## NCU02781, Actin-related protein 2/3 complex subunit in Neurospora crassa

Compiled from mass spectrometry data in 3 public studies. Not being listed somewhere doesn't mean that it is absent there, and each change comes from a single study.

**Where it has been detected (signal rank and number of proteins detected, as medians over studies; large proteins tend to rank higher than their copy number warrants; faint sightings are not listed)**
conidia — no. 770 of 3600 (1 study)
mycelium — no. 800 of 3600 (1 study)
cultured cells — no. 980 of 3200 (2 studies, 780 to 1200)